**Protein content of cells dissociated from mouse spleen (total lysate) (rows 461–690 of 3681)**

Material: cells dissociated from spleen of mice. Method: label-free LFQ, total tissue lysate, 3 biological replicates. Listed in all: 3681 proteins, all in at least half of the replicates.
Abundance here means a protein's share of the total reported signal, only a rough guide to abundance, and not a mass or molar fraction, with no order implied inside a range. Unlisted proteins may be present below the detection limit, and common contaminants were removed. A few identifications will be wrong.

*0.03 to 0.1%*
* Acot2 Acyl-coenzyme A thioesterase 2, mitochondrial [Q9QYR9]
* Adk Adenosine kinase [P55264]
* Aifm1 Apoptosis-inducing factor 1, mitochondrial [Q9Z0X1]
* Ankrd44 Serine/threonine-protein phosphatase 6 regulatory ankyrin repeat subunit B [B2RXR6]
* Anxa1 Annexin A1 [P10107]
* Ap1b1 AP-1 complex subunit beta-1 [O35643]
* Apex1 DNA repair nuclease/redox regulator APEX1 [P28352]
* Arf3/Arf1/Arf2 ADP-ribosylation factor 3 [P61205]
* Arhgap25 Rho GTPase-activating protein 25 [Q8BYW1]
* Asah1 Acid ceramidase [Q9WV54]
* Atox1 Copper transport protein ATOX1 [O08997]
* Atp2a2 Sarcoplasmic/endoplasmic reticulum calcium ATPase 2 [O55143]
* Atp5mg ATP synthase F(0) complex subunit g, mitochondrial [Q9CPQ8]
* Atp5pb ATP synthase peripheral stalk subunit b, mitochondrial [Q9CQQ7]
* Atp5pf ATP synthase peripheral stalk subunit F6, mitochondrial [P97450]
* Atp6v1a V-type proton ATPase catalytic subunit A [P50516]
* B2m Beta-2-microglobulin [P01887]
* Bcat2 Branched-chain-amino-acid aminotransferase, mitochondrial [O35855]
* Blmh Bleomycin hydrolase [Q8R016]
* Blvra Biliverdin reductase A [Q9CY64]
* Cacybp Calcyclin-binding protein [Q9CXW3]
* Cad Multifunctional protein CAD [B2RQC6]
* Chil3 Chitinase-like protein 3 [O35744]
* Copb2 Coatomer subunit beta' [O55029]
* Cox6a1 Cytochrome c oxidase subunit 6A1, mitochondrial [P43024]
* Cox6b1 Cytochrome c oxidase subunit 6B1 [P56391]
* Cox6c Cytochrome c oxidase subunit 6C [Q9CPQ1]
* Cpne1 Copine-1 [Q8C166]
* Crlf3 Cytokine receptor-like factor 3 [Q9Z2L7]
* Ctsa Lysosomal protective protein [P16675]
* Ctss Cathepsin S [O70370]
* Ctsz Cathepsin Z [Q9WUU7]
* Cybc1 Cytochrome b-245 chaperone 1 [Q3TYS2]
* Dazap1 DAZ-associated protein 1 [Q9JII5]
* Dbi Acyl-CoA-binding protein [P31786]
* Ddb1 DNA damage-binding protein 1 [Q3U1J4]
* Ddost Dolichyl-diphosphooligosaccharide--protein glycosyltransferase 48 kDa subunit [O54734]
* Ddx1 ATP-dependent RNA helicase DDX1 [Q91VR5]
* Ddx3x/D1Pas1 ATP-dependent RNA helicase DDX3X [Q62167]
* Diaph1 Protein diaphanous homolog 1 [O08808]
* Dnm2 Dynamin-2 [P39054]
* Eef1b Elongation factor 1-beta [O70251]
* Ehd1 EH domain-containing protein 1 [Q9WVK4]
* Eif2s3x Eukaryotic translation initiation factor 2 subunit 3, X-linked [Q9Z0N1]
* Eif3d Eukaryotic translation initiation factor 3 subunit D [O70194]
* Eif3f Eukaryotic translation initiation factor 3 subunit F [Q9DCH4]
* Eif3i Eukaryotic translation initiation factor 3 subunit I [Q9QZD9]
* Eif3l Eukaryotic translation initiation factor 3 subunit L [Q8QZY1]
* Eif4g1 Eukaryotic translation initiation factor 4 gamma 1 [Q6NZJ6]
* Elmo1 Engulfment and cell motility protein 1 [Q8BPU7]
* Eml4 Echinoderm microtubule-associated protein-like 4 [Q3UMY5]
* Erap1 Endoplasmic reticulum aminopeptidase 1 [Q9EQH2]
* Farsb Phenylalanine--tRNA ligase beta subunit [Q9WUA2]
* Fh Fumarate hydratase, mitochondrial [P97807]
* Fkbp1a Peptidyl-prolyl cis-trans isomerase FKBP1A [P26883]
* Fnbp1 Formin-binding protein 1 [Q80TY0]
* Fus RNA-binding protein FUS [P56959]
* Gart Trifunctional purine biosynthetic protein adenosine-3 [Q64737]
* Glo1 Lactoylglutathione lyase [Q9CPU0]
* Gmfg Glia maturation factor gamma [Q9ERL7]
* Got1 Aspartate aminotransferase, cytoplasmic [P05201]
* Gpd2 Glycerol-3-phosphate dehydrogenase, mitochondrial [Q64521]
* Gsr Glutathione reductase, mitochondrial [P47791]
* H2-Eb1 H-2 class II histocompatibility antigen, E-B beta chain [P04230]
* H2ac12/H2aj/H2ac15/… Histone H2A type 1-H [Q8CGP6]
* Hist1h2bp/H2bc12/H2bc4/… Histone H2B type 1-P [Q8CGP2]
* Hmox1 Heme oxygenase 1 [P14901]
* Idh3g Isocitrate dehydrogenase [NAD] subunit gamma 1, mitochondrial [P70404]
* Il16 Pro-interleukin-16 [O54824]
* Impdh2 Inosine-5'-monophosphate dehydrogenase 2 [P24547]
* Itpr3 Inositol 1,4,5-trisphosphate-gated calcium channel ITPR3 [P70227]
* Ivd Isovaleryl-CoA dehydrogenase, mitochondrial [Q9JHI5]
* Kars1 Lysine--tRNA ligase [Q99MN1]
* Lap3 Cytosol aminopeptidase [Q9CPY7]
* Lbr Delta(14)-sterol reductase LBR [Q3U9G9]
* Lman2 Vesicular integral-membrane protein VIP36 [Q9DBH5]
* Lnpep Leucyl-cystinyl aminopeptidase [Q8C129]
* Luc7l2 Putative RNA-binding protein Luc7-like 2 [Q7TNC4]
* Lypla2 Acyl-protein thioesterase 2 [Q9WTL7]
* Mapk1 Mitogen-activated protein kinase 1 [P63085]
* Mapre1 Microtubule-associated protein RP/EB family member 1 [Q61166]
* Matr3 Matrin-3 [Q8K310]
* Mcm2 DNA replication licensing factor MCM2 [P97310]
* Mcm3 DNA replication licensing factor MCM3 [P25206]
* Mcm4 DNA replication licensing factor MCM4 [P49717]
* Mcm6 DNA replication licensing factor MCM6 [P97311]
* Mtco1 Cytochrome c oxidase subunit 1 [P00397]
* Mzb1 Marginal zone B- and B1-cell-specific protein [Q9D8I1]
* Nap1l1 Nucleosome assembly protein 1-like 1 [P28656]
* Nars1 Asparagine--tRNA ligase, cytoplasmic [Q8BP47]
* Ndufa4 Cytochrome c oxidase subunit NDUFA4 [Q62425]
* Ndufab1 Acyl carrier protein, mitochondrial [Q9CR21]
* Ndufs3 NADH dehydrogenase [ubiquinone] iron-sulfur protein 3, mitochondrial [Q9DCT2]
* Ndufv1 NADH dehydrogenase [ubiquinone] flavoprotein 1, mitochondrial [Q91YT0]
* Nsun2 RNA cytosine C(5)-methyltransferase NSUN2 [Q1HFZ0]
* Nt5c 5'(3')-deoxyribonucleotidase, cytosolic type [Q9JM14]
* Otub1 Ubiquitin thioesterase OTUB1 [Q7TQI3]
* P01881 Ig delta chain C region secreted form
* Pafah1b1 Platelet-activating factor acetylhydrolase IB subunit beta [P63005]
* Pcna Proliferating cell nuclear antigen [P17918]
* Pdia6 Protein disulfide-isomerase A6 [Q922R8]
* Pdlim1 PDZ and LIM domain protein 1 [O70400]
* Plaa Phospholipase A-2-activating protein [P27612]
* Ppa1 Inorganic pyrophosphatase [Q9D819]
* Ppib Peptidyl-prolyl cis-trans isomerase B [P24369]
* Prkd2 Serine/threonine-protein kinase D2 [Q8BZ03]
* Psma2 Proteasome subunit alpha type-2 [P49722]
* Psmb2 Proteasome subunit beta type-2 [Q9R1P3]
* Psmb4 Proteasome subunit beta type-4 [P99026]
* Psmc2 26S proteasome regulatory subunit 7 [P46471]
* Psmc3 26S proteasome regulatory subunit 6A [O88685]
* Psmc5 26S proteasome regulatory subunit 8 [P62196]
* Psmd12 26S proteasome non-ATPase regulatory subunit 12 [Q9D8W5]
* Psmd6 26S proteasome non-ATPase regulatory subunit 6 [Q99JI4]
* Ptk2b Protein-tyrosine kinase 2-beta [Q9QVP9]
* Ptpa Serine/threonine-protein phosphatase 2A activator [P58389]
* Ptpn1 Tyrosine-protein phosphatase non-receptor type 1 [P35821]
* Rab14 Ras-related protein Rab-14 [Q91V41]
* Rab21 Ras-related protein Rab-21 [P35282]
* Rars1 Arginine--tRNA ligase, cytoplasmic [Q9D0I9]
* Rcc2 Protein RCC2 [Q8BK67]
* Rigi Antiviral innate immune response receptor RIG-I [Q6Q899]
* Rnf213 E3 ubiquitin-protein ligase RNF213 [E9Q555]
* Rpl19 Large ribosomal subunit protein eL19 [P84099]
* Rpl22 Large ribosomal subunit protein eL22 [P67984]
* Rpl26 Large ribosomal subunit protein uL24 [P61255]
* Rpl34 Large ribosomal subunit protein eL34 [Q9D1R9]
* Rpl35 Large ribosomal subunit protein uL29 [Q6ZWV7]
* Rpl37a Large ribosomal subunit protein eL43 [P61514]
* Rps14 Small ribosomal subunit protein uS11 [P62264]
* Rps23 Small ribosomal subunit protein uS12 [P62267]
* Rps24 Small ribosomal subunit protein eS24 [P62849]
* Rps26 Small ribosomal subunit protein eS26 [P62855]
* Rps27 Small ribosomal subunit protein eS27 [Q6ZWU9]
* Rps6ka3 Ribosomal protein S6 kinase alpha-3 [P18654]
* Rtcb RNA-splicing ligase RtcB homolog [Q99LF4]
* S100a8 Protein S100-A8 [P27005]
* Sdhb Succinate dehydrogenase [ubiquinone] iron-sulfur subunit, mitochondrial [Q9CQA3]
* Sec23ip SEC23-interacting protein [Q6NZC7]
* Sec31a Protein transport protein Sec31A [Q3UPL0]
* Septin6 Septin-6 [Q9R1T4]
* Septin7 Septin-7 [O55131]
* Septin9 Septin-9 [Q80UG5]
* Slc25a11 Mitochondrial 2-oxoglutarate/malate carrier protein [Q9CR62]
* Slc4a1 Band 3 anion transport protein [P04919]
* Snrpd3 Small nuclear ribonucleoprotein Sm D3 [P62320]
* Sptan1 Spectrin alpha chain, non-erythrocytic 1 [P16546]
* Strap Serine-threonine kinase receptor-associated protein [Q9Z1Z2]
* Sucla2 Succinate--CoA ligase [ADP-forming] subunit beta, mitochondrial [Q9Z2I9]
* Sun2 SUN domain-containing protein 2 [Q8BJS4]
* Tap1 Antigen peptide transporter 1 [P21958]
* Tcea1 Transcription elongation factor A protein 1 [P10711]
* Tgm2 Protein-glutamine gamma-glutamyltransferase 2 [P21981]
* Tsn Translin [Q62348]
* Tubb2a/Tubb2b Tubulin beta-2A chain [Q7TMM9]
* Txndc5 Thioredoxin domain-containing protein 5 [Q91W90]
* Uchl3 Ubiquitin carboxyl-terminal hydrolase isozyme L3 [Q9JKB1]
* Uqcrb Cytochrome b-c1 complex subunit 7 [Q9D855]
* Usp14 Ubiquitin carboxyl-terminal hydrolase 14 [Q9JMA1]
* Usp5 Ubiquitin carboxyl-terminal hydrolase 5 [P56399]
* Vasp Vasodilator-stimulated phosphoprotein [P70460]
* Vav1 Proto-oncogene vav [P27870]
* Vps35 Vacuolar protein sorting-associated protein 35 [Q9EQH3]
* Ywhag 14-3-3 protein gamma [P61982]

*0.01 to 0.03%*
* Acads Short-chain specific acyl-CoA dehydrogenase, mitochondrial [Q07417]
* Ago2 Protein argonaute-2 [Q8CJG0]
* Ahsa1 Activator of 90 kDa heat shock protein ATPase homolog 1 [Q8BK64]
* Ankfy1 Rabankyrin-5 [Q810B6]
* Apeh Acylamino-acid-releasing enzyme [Q8R146]
* Arcn1 Coatomer subunit delta [Q5XJY5]
* Atp6v1b2 V-type proton ATPase subunit B, brain isoform [P62814]
* Bcap31 B-cell receptor-associated protein 31 [Q61335]
* Bzw1 eIF5-mimic protein 2 [Q9CQC6]
* Cd79a B-cell antigen receptor complex-associated protein alpha chain [P11911]
* Cdc37 Hsp90 co-chaperone Cdc37 [Q61081]
* Cnbp CCHC-type zinc finger nucleic acid binding protein [P53996]
* Coro7 Coronin-7 [Q9D2V7]
* Cyb5b Cytochrome b5 type B [Q9CQX2]
* Eci1 Enoyl-CoA delta isomerase 1, mitochondrial [P42125]
* Eif2s1 Eukaryotic translation initiation factor 2 subunit 1 [Q6ZWX6]
* Eif3e Eukaryotic translation initiation factor 3 subunit E [P60229]
* Eif3m Eukaryotic translation initiation factor 3 subunit M [Q99JX4]
* Evl Ena/VASP-like protein [P70429]
* Gnb2 Guanine nucleotide-binding protein G(I)/G(S)/G(T) subunit beta-2 [P62880]
* Grn Progranulin [P28798]
* Gvin1 Interferon-induced very large GTPase 1 [Q80SU7]
* Hibch 3-hydroxyisobutyryl-CoA hydrolase, mitochondrial [Q8QZS1]
* Lasp1 LIM and SH3 domain protein 1 [Q61792]
* Letm1 Mitochondrial proton/calcium exchanger protein [Q9Z2I0]
* M6pr Cation-dependent mannose-6-phosphate receptor [P24668]
* Mars1 Methionine--tRNA ligase, cytoplasmic [Q68FL6]
* Mcm7 DNA replication licensing factor MCM7 [Q61881]
* Mtap S-methyl-5'-thioadenosine phosphorylase [Q9CQ65]
* Napa Alpha-soluble NSF attachment protein [Q9DB05]
* Nckap1l Nck-associated protein 1-like [Q8K1X4]
* Ndufs2 NADH dehydrogenase [ubiquinone] iron-sulfur protein 2, mitochondrial [Q91WD5]
* Nherf1 Na(+)/H(+) exchange regulatory cofactor NHE-RF1 [P70441]
* Oxct1 Succinyl-CoA:3-ketoacid coenzyme A transferase 1, mitochondrial [Q9D0K2]
* Paics Bifunctional phosphoribosylaminoimidazole carboxylase/phosphoribosylaminoimidazole succinocarboxamide synthetase [Q9DCL9]
* Pfkl ATP-dependent 6-phosphofructokinase, liver type [P12382]
* Pfkp ATP-dependent 6-phosphofructokinase, platelet type [Q9WUA3]
* Pml Protein PML [Q60953]
* Prdx4 Peroxiredoxin-4 [O08807]
* Psmb10 Proteasome subunit beta type-10 [O35955]
* Psmc1 26S proteasome regulatory subunit 4 [P62192]
* Ptms Parathymosin [Q9D0J8]
* Rab1a Ras-related protein Rab-1A [P62821]
* Ranbp3 Ran-binding protein 3 [Q9CT10]
* Rbbp7 Histone-binding protein RBBP7 [Q60973]
* Rnpep Aminopeptidase B [Q8VCT3]
* Rpl28 Large ribosomal subunit protein eL28 [P41105]
* Rpl36 Large ribosomal subunit protein eL36 [P47964]
* Ruvbl1 RuvB-like 1 [P60122]
* Scp2 Sterol carrier protein 2 [P32020]
* Sephs1 Selenide, water dikinase 1 [Q8BH69]
* Septin11 Septin-11 [Q8C1B7]
* Stat3 Signal transducer and activator of transcription 3 [P42227]
* Sting1 Stimulator of interferon genes protein [Q3TBT3]
* Stt3a Dolichyl-diphosphooligosaccharide--protein glycosyltransferase subunit STT3A [P46978]
* Suclg2 Succinate--CoA ligase [GDP-forming] subunit beta, mitochondrial [Q9Z2I8]
* Supt5h Transcription elongation factor SPT5 [O55201]
* Tmed10 Transmembrane emp24 domain-containing protein 10 [Q9D1D4]
* Tmod3 Tropomodulin-3 [Q9JHJ0]
* Tnpo1 Transportin-1 [Q8BFY9]
* Tor1aip1 Torsin-1A-interacting protein 1 [Q921T2]
* Tpp2 Tripeptidyl-peptidase 2 [Q64514]
* Tuba4a Tubulin alpha-4A chain [P68368]
* Ube2v1 Ubiquitin-conjugating enzyme E2 variant 1 [Q9CZY3]
* Wars1 Tryptophan--tRNA ligase, cytoplasmic [P32921]
* Ybx1 Y-box-binding protein 1 [P62960]